== Homo sapiens AP4M1, AP-4 complex subunit mu-1 ==

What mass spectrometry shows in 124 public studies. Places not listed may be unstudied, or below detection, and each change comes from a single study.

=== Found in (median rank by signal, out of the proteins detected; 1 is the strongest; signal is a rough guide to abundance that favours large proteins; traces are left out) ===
soleus muscle — #990 of 5800 (1 study)
OV231 cells — #2000 of 7200 (1 study)
hCMEC/D3 cells — #1800 of 3200 (1 study)
lung tumor — #2600 of 6800 (2 studies, 890 to 4400)
Hs 578T cells — #2500 of 5500 (1 study)
sperm — #2800 of 6800 (2 studies, 2400 to 3100)
melanoma cells — #3500 of 7400 (1 study)
TIG-3 cells — #3500 of 6700 (1 study)
22Rv1 cells — #3700 of 7300 (1 study)
SCaBER cells — #3200 of 5400 (1 study)
PANC-1 cells — #3900 of 7800 (1 study)
K029A cells — #3600 of 6600 (1 study)
Ramos cells — #3700 of 6600 (1 study)
cholangiocytes — #4000 of 7500 (1 study)
OV81.2 cells — #3900 of 7200 (1 study)
iPSC-derived macrophages — #4500 of 9100 (1 study)
HCT116 cells — #4700 of 9700 (2 studies, 2900 to 6400)
MDA-MB-468 cells — #4900 of 11000 (1 study)
MCF10A cells — #4100 of 7400 (3 studies, 4100 to 5500)
HEK293 cells — #4400 of 8200 (4 studies, 2300 to 6300)
A549 cells — #4400 of 8000 (6 studies, 3500 to 6200)
MCF-7 cells — #4200 of 7400 (8 studies, middle half 3300 to 4900)
OE33 cells — #3600 of 5500 (1 study)
BT-20 cells — #4500 of 8100 (1 study)
bone marrow mesenchymal stem cells — #4200 of 7100 (1 study)
SW480 cells — #4600 of 8500 (3 studies, 3600 to 4800)
U937 cells — #4000 of 6400 (1 study)
induced neurons — #4400 of 7600 (3 studies, 2900 to 6400)
fibroblasts — #4200 of 6800 (3 studies, 3100 to 4900)
cultured cancer cells — #4700 of 8300 (1 study)
A549 cells (Homo sapiens with Influenza A virus) — #4800 of 8800 (2 studies, 3800 to 5800)
kidney tubular epithelial cells — #5000 of 9200 (1 study)
liver endothelial cells — #4800 of 8400 (1 study)
aortic endothelial cells — #4900 of 8600 (1 study)
brain endothelial cells — #4800 of 8500 (1 study)
U1 cells (Homo sapiens with Human immunodeficiency virus 1) — #4200 of 6400 (1 study)
OVCAR-3 cells — #4900 of 8700 (2 studies, 3200 to 6700)
Jurkat cells — #4400 of 6700 (2 studies, 2900 to 5800)
liver sinusoidal endothelial cells — #4400 of 6800 (1 study)
SW620 cells — #4400 of 6800 (1 study)
OCI-Ly1 cells — #4800 of 7900 (1 study)
skin organoid epidermis — #4500 of 7100 (1 study)
iPSC-derived dopaminergic neurons — #5000 of 8800 (1 study)
iPSC-derived microglia — #4400 of 6500 (1 study)
lung endothelial cells — #5000 of 8500 (1 study)
fibroblasts (Homo sapiens with Human betaherpesvirus 5) — #4500 of 6900 (1 study)
lymphoma cell lines — #5200 of 9100 (1 study)
A375 cells — #4900 of 8000 (2 studies)
A2780 cells — #4700 of 7300 (1 study)
HUVEC — #5100 of 8500 (1 study)
osteoblasts — #4600 of 7100 (1 study)
HT-29 cells — #5400 of 9400 (2 studies, 5300 to 5400)
IMR-90 cells — #4800 of 7500 (1 study)
Ishikawa cells — #4600 of 6800 (1 study)
HT-1080 cells — #5200 of 8900 (1 study)
RC-K8 cells — #4900 of 7800 (1 study)
SUM159PT cells — #4500 of 6400 (1 study)
iPSC-derived neurons — #5100 of 8200 (2 studies, 4700 to 5500)
SEM cells — #5100 of 8100 (1 study)
cardiac endothelial cells — #5200 of 8400 (1 study)
LS180 cells — #5900 of 11000 (1 study)
microglia — #4800 of 7200 (1 study)
colon organoids — #4900 of 7500 (1 study)
white matter — #4700 of 6900 (1 study)
urothelial cells (Homo sapiens with BK polyomavirus) — #5000 of 7500 (1 study)
blood outgrowth endothelial cells — #5200 of 8300 (1 study)
kidney endothelial cells — #5300 of 8500 (1 study)
fibroblasts (Homo sapiens with Murine respirovirus) — #4900 of 7300 (1 study)
SH-SY5Y cells — #5600 of 9400 (3 studies, 4500 to 5700)
osteosarcoma cells — #4900 of 7100 (1 study)
urothelial cells — #5000 of 7500 (1 study)
medulloblastoma — #5300 of 8200 (1 study)
LS1034 cells — #5200 of 7900 (1 study)
MCF7 and T47D cells — #5000 of 7400 (1 study)
medulloblastoma tumor — #5400 of 8300 (1 study)
Flp-In 293 cells — #5100 of 7700 (1 study)
MIA PaCa-2 cells — #5500 of 8600 (1 study)
Merkel cell carcinoma xenograft tumor (Homo sapiens with Mus musculus) — #6100 of 11000 (1 study)
Flp-In T-REx 293 cells — #5400 of 8300 (1 study)
renal proximal tubular epithelial cells (Homo sapiens with BK polyomavirus) — #5200 of 7500 (1 study)
COR-L24 cells — #5600 of 8500 (1 study)
trophectoderm-like cells — #5600 of 8600 (1 study)
NCI-H2030 cells — #5400 of 7900 (1 study)
prefrontal cortex — #5600 of 8500 (1 study)
lung — #6100 of 9800 (2 studies, 5500 to 6600)
iPSC-derived cardiomyocytes — #6400 of 11000 (1 study)
prostate cancer cells — #6000 of 9600 (1 study)
1321N1 cells — #6400 of 11000 (1 study)
MDA-MB-231 cells — #6000 of 9400 (3 studies, 2800 to 6000)
MV4-11 cells — #5700 of 8400 (2 studies, 5000 to 6400)
PC-3 cells — #6100 of 9000 (1 study)
induced pluripotent stem cells — #6000 of 8800 (4 studies, 5300 to 6600)
U2OS cells — #6000 of 8700 (1 study)
HepG2 cells — #5900 of 8500 (3 studies, 3900 to 6000)
D283 Med cells — #6300 of 9600 (1 study)
HEK293T cells — #6300 of 9600 (3 studies, 5300 to 6600)
embryoid bodies — #6400 of 9500 (1 study)
Huh7 cells — #6700 of 10000 (2 studies, 6500 to 6900)
SK-MEL-28 cells — #6900 of 11000 (1 study)
NCI-H660 cells — #6600 of 9500 (1 study)
colorectal tumor — #6900 of 10000 (1 study)

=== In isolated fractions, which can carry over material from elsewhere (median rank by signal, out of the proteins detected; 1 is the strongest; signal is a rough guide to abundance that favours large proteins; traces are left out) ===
HEK293T cells, REEP5-positive ER membrane vesicles — #770 of 3700 (1 study)

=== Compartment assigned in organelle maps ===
cytosol (UniProt gives Golgi and early endosome) — NCI-H2009 cells, NCI-H727 cells, SGBS preadipocytes
nucleus (UniProt gives Golgi and early endosome) — Flp-In 293 cells

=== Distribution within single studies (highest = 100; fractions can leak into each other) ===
MCF7 cells 100, BT-20 cells 74, SUM149PT cells 71, MDA-MB-157 cells 66, down to HCC38 cells 54
fractions of HEK293T cells: REEP5-positive ER membrane vesicles 100, microsomes 9, whole 4

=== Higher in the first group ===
human Flp-In T-REx HEK293 cells inducibly expressing V5-FLAG-tagged GCase or empty vector | E326K GCase overexpression vs empty vector | 1.4-fold (n=2)
H9 human embryonic stem cells differentiating into induced neurons by NGN2 induction | day 6 vs day 0 of neuronal differentiation | 1.3-fold (n=2)
H9 human embryonic stem cells differentiating into induced neurons by NGN2 induction | day 8 vs day 0 of neuronal differentiation | 1.5-fold (n=2)
H9 human embryonic stem cells differentiating into induced neurons by NGN2 induction | day 10 vs day 0 of neuronal differentiation | 1.5-fold (n=2)
H9 human embryonic stem cells differentiating into induced neurons by NGN2 induction | day 12 vs day 0 of neuronal differentiation | 1.6-fold (n=2)
human iPSC-derived cells carrying doxycycline-inducible NGN2, cultured feeder-free | day 7 of neuronal induction vs undifferentiated iPSCs | 1.9-fold (n=3)
human iPSC-derived cells carrying doxycycline-inducible NGN2, cultured feeder-free | day 14 of neuronal induction vs undifferentiated iPSCs | 1.5-fold (n=3)
human KOLF2.1J iPSCs differentiated into neurons in culture | day 7 of neuronal differentiation vs undifferentiated iPSCs | 1.6-fold (n=5)
human JMSU1 bladder cancer cells | erdafitinib-resistant vs parental | 2-fold (n=3)
human MCF7 breast cancer cells | long-term estrogen-deprived (LTED) vs parental, both serum-starved and unstimulated | 1.7-fold (n=3)
human MCF7 breast cancer cells | long-term estrogen deprivation vs parental regular medium | 1.7-fold (n=3)
human PaTu-8902 pancreatic cancer cells | 5 uM brequinar (7 days) vs DMSO | 1.4-fold (n=3)

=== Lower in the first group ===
human A549-ACE2 cells | DZNep vs vehicle, SARS-CoV-2 infected | quantified only in SARS-CoV-2 vehicle (n=4)
human HEK293T cells | chronic heat stress 39 °C for 4 days vs 37 °C, Hsp90β knockout | 1.5-fold (n=3)
human HL-60 acute myeloid leukemia cells | venetoclax-azacitidine resistant subline vs parental | 1.5-fold (n=4)
human LNCaP prostate cancer cells vs human RWPE-1 benign prostate epithelial cells | LNCaP prostate cancer cells vs benign RWPE-1 cells, both in MEM | 1.8-fold (n=3)
human LX2 hepatic stellate cells | A-83-01 vs no inhibitor, both with TGFb | 2.3-fold (n=3)
human OE33 oesophageal adenocarcinoma cells | radioresistant OE33R vs parental radiosensitive OE33P | 1.7-fold (n=4)
human PANC-1 pancreatic cancer cells | PRLX-93936 (500 nM, 10 h) vs DMSO | 1.6-fold (n=3)
human PC3 prostate cancer cells vs human RWPE-1 benign prostate epithelial cells | PC3 prostate cancer cells vs benign RWPE-1 cells, both in MEM | 1.6-fold (n=3)
human SW620 colorectal adenocarcinoma cells vs human SW480 colorectal adenocarcinoma cells | SW620 vs SW480 cells | 1.3-fold (n=3)

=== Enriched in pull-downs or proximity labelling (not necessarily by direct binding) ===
anti-p62 immunoprecipitates from human A549 cells vs IgG control immunoprecipitates from human A549 cells | p62 pull-down vs IgG control, untreated cells | quantified only in p62 IP untreated (n=4)
anti-HA pull-downs from human cultured cells arrested in mitosis with nocodazole and treated with BI-2536 | PLK1-3HA pull-down vs control pull-down | 7-fold (n=6)
streptavidin pull-downs of biotinylated proteins from human MRC-5/hTERT lung fibroblasts expressing TurboID fusions | IFNAR1-TurboID vs Lyn11-GFP-TurboID, no IFN-α2 | quantified only in IFNAR1 0 min (n=2)

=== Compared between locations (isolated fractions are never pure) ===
Homo sapiens CD4+ T cells | membrane/organelle fraction vs cytosol, resting cells | 1.7-fold lower (n=3)

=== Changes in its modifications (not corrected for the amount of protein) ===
S349 phosphorylation (O00189): human retinal pigment epithelial cells | USP7 inhibitor (4 h) vs untreated | 1.7-fold higher (n=2)